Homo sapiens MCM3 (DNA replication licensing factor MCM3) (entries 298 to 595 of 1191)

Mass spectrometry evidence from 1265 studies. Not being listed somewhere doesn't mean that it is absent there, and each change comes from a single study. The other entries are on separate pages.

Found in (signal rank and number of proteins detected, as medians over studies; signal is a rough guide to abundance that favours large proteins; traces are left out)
pericytes (Homo sapiens with Human immunodeficiency virus 1 with Severe acute respiratory syndrome coronavirus 2) — rank 580 of 6500 (1 study)
HEK293 Flp-In cells — rank 660 of 8400 (1 study)
iPSC-derived myoblasts — rank 550 of 5700 (1 study)
NT2 cells — rank 570 of 6100 (2 studies, 540 to 610)
Hs 578T cells — rank 550 of 5600 (2 studies, 490 to 620)
OE19 cells — rank 420 of 3200 (1 study)
GAMG cells — rank 620 of 7000 (2 studies, 290 to 950)
peripheral blood leukocytes — rank 470 of 4100 (1 study)
HEK293T cells (Homo sapiens with Human immunodeficiency virus 1) — rank 210 of 800 (1 study)
EBC-1 cells — rank 530 of 5000 (2 studies, 510 to 540)
A431 cells — rank 590 of 6200 (4 studies, 180 to 1600)
medulloblastoma tumor — rank 680 of 8300 (1 study)
BT-20 cells — rank 590 of 6000 (2 studies, 340 to 830)
HSC-6 cells — rank 430 of 3200 (1 study)
OVCAR-8 cells — rank 590 of 6000 (3 studies, 280 to 690)
transplanted colon organoids — rank 520 of 4700 (1 study)
skull — rank 500 of 4200 (2 studies, 490 to 500)
HCC827 cells — rank 510 of 4500 (2 studies, 350 to 670)
OKF6/TERT1 cells — rank 490 of 4100 (1 study)
HT-1080 cells — rank 540 of 5000 (5 studies, 240 to 1400)
bone marrow stromal stem cells — rank 470 of 3700 (1 study)
SKOV3-IP1 cells — rank 610 of 6300 (1 study)
HPNE cells — rank 550 of 4900 (1 study)
HEK293T cells (Homo sapiens with Severe acute respiratory syndrome coronavirus 2) — rank 570 of 5200 (1 study)
ECRF24 cells — rank 460 of 3300 (1 study)
MV4-11 cells — rank 650 of 6700 (5 studies, 180 to 720)
HEK293T cells (Homo sapiens with Human immunodeficiency virus 2) — rank 230 of 820 (1 study)
BT12 cells — rank 390 of 2400 (1 study)
colon cancer cells — rank 620 of 6100 (1 study)
H1688 cells — rank 370 of 2200 (1 study)
bone marrow — rank 500 of 3800 (2 studies)
SK-HEP-1 cells — rank 490 of 3600 (1 study)
pericytes (Homo sapiens with Severe acute respiratory syndrome coronavirus 2) — rank 660 of 6500 (1 study)
osteoblasts — rank 690 of 7100 (1 study)
HFFF-TERT fibroblasts (Homo sapiens with human cytomegalovirus) — rank 620 of 5800 (1 study)
BLM cells — rank 720 of 7700 (1 study)
RD cells — rank 720 of 7700 (2 studies, 620 to 810)
BeWo b30 cells — rank 520 of 4000 (1 study)
SCC61 cells — rank 470 of 3300 (1 study)
colorectal cancer organoids — rank 650 of 6200 (3 studies, 400 to 910)
hTERT RPE-1 cells — rank 690 of 7100 (3 studies, 650 to 800)
NCI-H1975 cells — rank 610 of 5500 (2 studies, 510 to 710)
SF188 cells — rank 430 of 2800 (1 study)
T24 cells — rank 550 of 4400 (4 studies, 200 to 880)
NCI-H2030 cells — rank 670 of 6500 (2 studies, 530 to 800)
ES-2 cells — rank 580 of 4800 (1 study)
medial ganglionic eminence — rank 230 of 760 (1 study)
LNCaP cells — rank 590 of 5000 (8 studies, middle half 370 to 640)
H1792 cells — rank 450 of 2900 (1 study)
urothelial cells (Homo sapiens with BK polyomavirus) — rank 720 of 7500 (1 study)
Ishikawa cells — rank 610 of 5400 (2 studies, 140 to 1100)
H460 cells — rank 580 of 4800 (2 studies, 340 to 820)
Calu-3 cells — rank 720 of 7400 (2 studies, 360 to 1100)
UPMM3 cells — rank 480 of 3200 (1 study)
RPTEC/TERT1 cells — rank 490 of 3300 (2 studies, 390 to 590)
SK-N-SH cells (Homo sapiens with Japanese encephalitis virus) — rank 480 of 3200 (1 study)
143B cells — rank 580 of 4500 (1 study)
cortical organoids — rank 600 of 4800 (5 studies, 450 to 3100)
LUHMES cells — rank 590 of 4700 (2 studies, 450 to 740)
iPSC-derived neural cells — rank 790 of 8300 (1 study)
trophoblast stem cells — rank 620 of 5200 (2 studies, 510 to 740)
AMO-1 cells — rank 540 of 3900 (2 studies, 420 to 670)
telencephalic organoids — rank 670 of 5900 (1 study)
JHOC-5 cells — rank 720 of 6900 (2 studies, 600 to 840)
RH36 cells — rank 570 of 4300 (1 study)
iPSC-derived astrocytes (Homo sapiens with JC polyomavirus) — rank 760 of 7600 (1 study)
LN-18 cells — rank 410 of 2300 (1 study)
bone marrow plasma cells — rank 680 of 5900 (1 study)
A549 cells (Homo sapiens with Severe acute respiratory syndrome coronavirus 2) — rank 560 of 4100 (4 studies, 340 to 940)
THP-1 macrophages (Homo sapiens with Vaccinia virus) — rank 750 of 7200 (1 study)
luminal progenitor cells — rank 680 of 5800 (1 study)
mammary xenograft tumor (Homo sapiens with Mus musculus) — rank 800 of 8100 (1 study)
Caco-2 cells — rank 620 of 4900 (6 studies, 260 to 2100)
MNT-1 cells — rank 680 of 5800 (2 studies, 160 to 1200)
pericytes — rank 720 of 6500 (1 study)
urothelial cells — rank 780 of 7500 (1 study)
pancreatic duct-like organoids — rank 650 of 5200 (2 studies, 540 to 760)
MelJuSo cells — rank 640 of 5000 (2 studies, 480 to 800)
SK-N-SH cells (Homo sapiens with West Nile virus) — rank 510 of 3200 (1 study)
PL45 cells — rank 450 of 2500 (1 study)
MDA-MB-231 cells — rank 590 of 4200 (37 studies, middle half 430 to 810)
MO3.13 cells — rank 390 of 1800 (4 studies, 240 to 1100)
Caki-2 cells — rank 420 of 2100 (2 studies, 390 to 450)
Calu-3 cells (Homo sapiens with Severe acute respiratory syndrome coronavirus 2) — rank 790 of 7400 (4 studies, 400 to 1600)
HBEC3-KT cells — rank 630 of 4600 (1 study)
SCaBER cells — rank 680 of 5400 (1 study)
skull bone marrow — rank 610 of 4300 (1 study)
Huh7 xenograft tumor (Homo sapiens with Mus musculus) — rank 620 of 4400 (1 study)
HK-2 cells — rank 640 of 4600 (2 studies, 390 to 880)
ACHN cells — rank 550 of 3400 (1 study)
brain microvascular endothelial cells — rank 660 of 4900 (5 studies, 540 to 1300)
OMM2.5 cells — rank 550 of 3400 (1 study)
breast cell lines — rank 460 of 2300 (1 study)
SiHa cells — rank 360 of 1400 (1 study)
SNU-475 cells — rank 300 of 1000 (1 study)
hCMEC/D3 cells — rank 700 of 5500 (2 studies, 470 to 940)
T cells — rank 590 of 3900 (6 studies, 130 to 820)
A1847 cells — rank 630 of 4400 (1 study)
bone marrow mesenchymal stem cells — rank 710 of 5500 (2 studies, 520 to 910)
SK-N-SH cells — rank 560 of 3300 (1 study)
tumor — rank 760 of 6200 (1 study)
N/TERT-1 keratinocytes — rank 810 of 6900 (1 study)
NCI-H292 cells — rank 440 of 2000 (1 study)
JSQ-3 cells — rank 560 of 3300 (1 study)
podocytes — rank 510 of 2700 (2 studies, 500 to 510)
SK-MEL-2 cells — rank 880 of 8000 (1 study)
HFE cells — rank 400 of 1700 (1 study)
HBLAK cells — rank 480 of 2400 (1 study)
T47D cells — rank 640 of 4300 (8 studies, middle half 480 to 810)
HPAC cells — rank 480 of 2400 (3 studies, 480 to 580)
U-87 MG cells — rank 710 of 5200 (4 studies, 290 to 1100)
SQ20B cells — rank 560 of 3200 (1 study)
NCI-H838 cells — rank 560 of 3100 (1 study)
SK-MEL-147 cells — rank 900 of 8000 (1 study)
NIH:OVCAR-3 cells — rank 710 of 4900 (1 study)
SK-N-SH cells (Homo sapiens with Severe acute respiratory syndrome coronavirus 2) — rank 690 of 4600 (1 study)
WPMY-1 cells — rank 570 of 3100 (1 study)
stem cell-derived islets — rank 700 of 4700 (1 study)
A375R cells — rank 770 of 5600 (1 study)
PC-3 cells — rank 780 of 5800 (10 studies, middle half 510 to 950)
Capan-2 cells — rank 500 of 2400 (3 studies, 430 to 710)
PC-3 and PC-3M cells — rank 530 of 2600 (1 study)
cancer-associated fibroblasts — rank 850 of 6700 (2 studies, 840 to 860)
SU-DIPGXIII cells — rank 530 of 2600 (1 study)
iPSC-derived cardiomyocytes — rank 710 of 4600 (8 studies, middle half 450 to 1200)
CD8+ T cells — rank 480 of 2100 (2 studies, 190 to 780)
N/TERT keratinocytes — rank 720 of 4700 (1 study)
dorsal subventricular zone — rank 290 of 770 (1 study)
blastocyst — rank 800 of 5800 (1 study)
BE(2)-C cells — rank 780 of 5400 (2 studies, 380 to 1200)
SK-MEL-239 cells — rank 730 of 4700 (1 study)
VCaP cells — rank 840 of 6300 (2 studies, 690 to 990)
melanoma — rank 910 of 7300 (3 studies, 420 to 1900)
pancreatic cancer cells — rank 850 of 6300 (3 studies, 440 to 970)
HD-MB03 cells — rank 700 of 4300 (2 studies, 500 to 910)
RPE1 cells — rank 590 of 3000 (5 studies, 420 to 660)
SNU-387 cells — rank 860 of 6300 (2 studies, 450 to 1300)
HaCaT cells — rank 540 of 2500 (9 studies, middle half 410 to 650)
HFF-1 cells (Homo sapiens with Human betaherpesvirus 5) — rank 770 of 5100 (1 study)
enteroids — rank 870 of 6300 (1 study)
K029A cells — rank 900 of 6600 (1 study)
lentoid bodies — rank 1000 of 8700 (1 study)
brainstem organoids — rank 620 of 3000 (1 study)
HepG2 cells — rank 880 of 6000 (20 studies, middle half 550 to 1100)
OVCAR-3 cells — rank 970 of 7300 (3 studies, 660 to 1100)
SK-N-BE(2)-C cells — rank 780 of 4700 (1 study)
glioblastoma cells — rank 810 of 5000 (6 studies, 230 to 2700)
NCH82 cells — rank 580 of 2600 (1 study)
diffuse intrinsic pontine glioma cells — rank 590 of 2600 (1 study)
lateral ganglionic eminence — rank 320 of 770 (1 study)
CHLA-266 cells — rank 600 of 2700 (1 study)
MEG-01 cells — rank 990 of 7300 (2 studies, 240 to 1700)
SUIT-2 cells — rank 560 of 2300 (2 studies, 480 to 640)
soleus muscle — rank 890 of 5800 (1 study)
brain endothelial cells — rank 1100 of 8500 (1 study)
SCC-25 cells — rank 670 of 3300 (1 study)
OE33 cells — rank 800 of 4600 (2 studies, 300 to 1300)
triple-negative breast cancer cells — rank 570 of 2300 (1 study)
OSU-CLL cells — rank 350 of 840 (1 study)
AsPC-1 cells — rank 750 of 4000 (3 studies, 410 to 1200)
PSN1 cells — rank 1100 of 8900 (1 study)
H4 cells — rank 860 of 5100 (1 study)
MUTZ-3 cells — rank 780 of 4200 (1 study)
mesenchymal stem cells — rank 1000 of 6900 (2 studies, 860 to 1100)
RT-112 cells — rank 610 of 2600 (2 studies, 220 to 1000)
fibroblasts — rank 930 of 5700 (6 studies, 390 to 2000)
dental pulp stem cells — rank 810 of 4400 (1 study)
head and neck squamous cell carcinoma tumor — rank 1200 of 9200 (1 study)
tonsil — rank 880 of 5000 (1 study)
C-33 A cells — rank 460 of 1400 (1 study)
glioblastoma stem cells — rank 680 of 2900 (2 studies, 500 to 870)
low-grade serous ovarian carcinoma cell lines — rank 940 of 5500 (1 study)
MFM223 and MDA-MB-231 cells — rank 1100 of 6900 (1 study)
KURAMOCHI cells — rank 910 of 5100 (1 study)
A549-ACE2 cells (Homo sapiens with Severe acute respiratory syndrome-related coronavirus) — rank 980 of 5700 (1 study)
SK-OV-3 cells — rank 900 of 4800 (3 studies, 890 to 1200)
KM12C cells — rank 1100 of 6800 (1 study)
SK-BR-3 cells — rank 970 of 5600 (3 studies, 730 to 1100)
UPMD2 cells — rank 740 of 3200 (1 study)
NCI-H1650 cells — rank 760 of 3300 (1 study)
aortic smooth muscle cells — rank 960 of 5300 (1 study)
MCF7-TR cells — rank 470 of 1300 (1 study)
neuroepithelial stem cells — rank 750 of 3200 (1 study)
786-O cells — rank 580 of 1900 (2 studies, 550 to 620)
ARPE-19 cells — rank 1100 of 6600 (2 studies, 940 to 1200)
patient-derived tumoroids — rank 1100 of 6600 (1 study)
chronic lymphocytic leukemia cells — rank 830 of 3800 (3 studies, 800 to 1300)
epithelial cells — rank 730 of 2900 (1 study)
Caki-1 cells — rank 640 of 2200 (3 studies, 440 to 660)
teratoma — rank 800 of 3400 (1 study)
HPDE cells — rank 700 of 2500 (1 study)
thymus — rank 770 of 3100 (1 study)
epidermis — rank 690 of 2400 (2 studies, 570 to 810)
liver sinusoidal endothelial cells — rank 1200 of 6800 (1 study)
AGS cells — rank 1000 of 5300 (3 studies, 700 to 1200)
jejunal enteroids — rank 1100 of 6700 (1 study)
pluripotent stem cell-derived neurons — rank 890 of 4100 (1 study)
endothelial cells — rank 720 of 2700 (2 studies, 670 to 780)
HGEK-16 gingival keratinocytes (Homo sapiens with Aggregatibacter actinomycetemcomitans) — rank 810 of 3300 (1 study)
THP-1 cells (Homo sapiens with Mycobacterium marinum) — rank 780 of 3100 (1 study)
aortic endothelial cells — rank 1100 of 6100 (2 studies, 880 to 1300)
MCF10A cells — rank 950 of 4500 (10 studies, middle half 630 to 1100)
Huh-7 Lunet cells — rank 730 of 2700 (1 study)
H1944 cells — rank 730 of 2700 (1 study)
hTERT-BJ-5ta fibroblasts — rank 690 of 2300 (1 study)
iPSC-derived cardioids — rank 970 of 4600 (1 study)
HGEK-16 gingival keratinocytes (Homo sapiens with Aggregatibacter aphrophilus with Aggregatibacter actinomycetemcomitans) — rank 840 of 3300 (1 study)
HGEK-16 gingival keratinocytes (Homo sapiens with Aggregatibacter aphrophilus) — rank 840 of 3300 (1 study)
pancreatic cancer cell lines — rank 870 of 3500 (1 study)
ACH-3P cells — rank 750 of 2600 (1 study)
H292 cells — rank 600 of 1700 (1 study)
IMR-90 cells — rank 1300 of 7500 (1 study)
HGEK-16 gingival keratinocytes — rank 840 of 3100 (1 study)
HMEC-1 cells — rank 880 of 3300 (1 study)
differentiated SH-SY5Y cells — rank 560 of 1300 (1 study)
MKN cells — rank 720 of 2200 (1 study)
dermal fibroblasts — rank 1200 of 5700 (9 studies, middle half 840 to 2100)
HUVEC — rank 1200 of 6300 (6 studies, 860 to 1700)
placenta barrier model — rank 1300 of 7000 (1 study)
NUGC cells — rank 730 of 2200 (1 study)
PANC-1 and stellate cell co-culture — rank 730 of 2200 (1 study)
RCC4 cells — rank 1200 of 6300 (1 study)
vertebral bone marrow — rank 440 of 760 (1 study)
gastric tumor tissue immune cells — rank 640 of 1600 (1 study)
HCT-15 cells — rank 1200 of 5900 (2 studies, 310 to 2100)
NLF cells — rank 950 of 3600 (1 study)
H1975 cells — rank 880 of 3000 (1 study)
dermal lymphatic endothelial cells — rank 1100 of 4600 (1 study)
trophectoderm stem cells — rank 890 of 3000 (1 study)
MDA-MB-415 cells — rank 1000 of 4000 (1 study)
peripheral blood mononuclear cells — rank 1300 of 6100 (4 studies, 240 to 2700)
1411H cells — rank 740 of 2100 (1 study)
KM12SM cells — rank 1300 of 6700 (1 study)
mesangial cells — rank 1400 of 6800 (1 study)
intestine — rank 840 of 2600 (1 study)
meibomian gland carcinoma cells — rank 1000 of 3800 (1 study)
limbal epithelial stem cells — rank 1100 of 4100 (1 study)
foreskin fibroblasts — rank 1200 of 5100 (2 studies, 730 to 1700)
THP-1 macrophages — rank 1200 of 4800 (9 studies, middle half 540 to 1900)
kidney organoids — rank 1000 of 3800 (2 studies, 890 to 1200)
cholangiocytes — rank 1500 of 7500 (1 study)
kidney endothelial cells — rank 1600 of 8500 (1 study)
differentiated neural progenitor cells — rank 1300 of 5900 (1 study)
iPSC-derived neural stem cells (Homo sapiens with Zika virus) — rank 660 of 1500 (1 study)
HPAF-II cells — rank 900 of 2700 (3 studies, 800 to 1000)
double-positive cells — rank 1300 of 5800 (1 study)
brain organoids (Homo sapiens with Oropouche virus) — rank 1300 of 5200 (1 study)
umbilical vein endothelial cells — rank 1300 of 5400 (5 studies, 380 to 1900)
HCC1937 cells — rank 1100 of 4100 (1 study)
BxPC-3 cells — rank 1000 of 3300 (3 studies, 660 to 1000)
esophagus — rank 1400 of 5800 (3 studies, 820 to 2400)
myoblasts — rank 810 of 2000 (1 study)
Hs 766T cells — rank 890 of 2400 (2 studies, 620 to 1200)
stem cell-derived cardiomyocyte aggregates — rank 1100 of 4000 (1 study)
NBL-S cells — rank 1200 of 3900 (1 study)
gingival epithelial cells — rank 630 of 1100 (1 study)
lung adenocarcinoma cells — rank 1600 of 7100 (2 studies, 780 to 2400)
iPSC-derived neural stem cells — rank 730 of 1500 (1 study)
astrocytes (Homo sapiens with Human immunodeficiency virus 1 with Severe acute respiratory syndrome coronavirus 2) — rank 1400 of 5600 (1 study)
HFF-1 cells — rank 1300 of 4700 (4 studies, 760 to 1600)
colon goblet cells — rank 1600 of 6800 (1 study)
ovarian tumor — rank 1600 of 7300 (3 studies, 840 to 1700)
iPSC-derived neural stem cells (Homo sapiens with Dengue virus) — rank 740 of 1500 (1 study)
oral squamous cell carcinoma — rank 1300 of 4600 (1 study)
3D bone model — rank 1100 of 3300 (1 study)
iPSC-derived microglia — rank 1600 of 6700 (2 studies, 1200 to 2100)
PEO1 cells — rank 1600 of 6300 (1 study)
skin fibroblasts — rank 1300 of 4100 (7 studies, 350 to 2900)
coronary artery endothelial cells — rank 1400 of 4700 (3 studies, 950 to 1900)
CuFi-5 cells — rank 1200 of 3700 (1 study)
olfactory neuroepithelial cells — rank 1100 of 2900 (1 study)
gastric tumor stroma — rank 810 of 1500 (1 study)
lung endothelial cells — rank 1900 of 8500 (1 study)
HFFF2 cells — rank 1700 of 6700 (1 study)
Huh7 cells (Homo sapiens with Dengue virus) — rank 880 of 1800 (1 study)
CFPAC-1 cells — rank 960 of 2200 (2 studies, 770 to 1200)
placenta — rank 830 of 1600 (1 study)
kidney tubular epithelial cells — rank 2000 of 9200 (1 study)
colorectal adenoma — rank 1500 of 5200 (2 studies, 1200 to 1800)
embryo — rank 720 of 1200 (1 study)
Tig120 fibroblasts — rank 1200 of 3500 (1 study)
Huh7 cells (Homo sapiens with Zika virus) — rank 900 of 1800 (1 study)
metastatic pancreatic ductal adenocarcinoma tumor — rank 1800 of 7000 (1 study)
iPSC-derived macrophages — rank 2000 of 9100 (1 study)
ovarian carcinoma — rank 1400 of 4400 (1 study)
astrocytes (Homo sapiens with Severe acute respiratory syndrome coronavirus 2) — rank 1600 of 5600 (1 study)
KGN cells — rank 1400 of 4100 (3 studies, 1300 to 1900)
intrahepatic cholangiocarcinoma cell lines — rank 1100 of 2700 (1 study)
pancreatic neuroendocrine neoplasm — rank 1800 of 7000 (1 study)
BT40 cells — rank 1500 of 4600 (1 study)
regulatory T cells — rank 1200 of 3100 (1 study)
HFF-1 cells (Homo sapiens with Monkeypox virus) — rank 1200 of 3000 (1 study)
colorectal tumor — rank 1400 of 4000 (5 studies, 620 to 2200)
lung microvascular endothelial cells — rank 1500 of 4600 (1 study)
pancreatic ductal adenocarcinoma cells — rank 850 of 1400 (1 study)
Huh7 cells (Homo sapiens with Poliovirus) — rank 970 of 1800 (1 study)
glioblastoma primary cells — rank 1300 of 3200 (1 study)
cardiac organoids — rank 1700 of 5200 (2 studies, 1100 to 2200)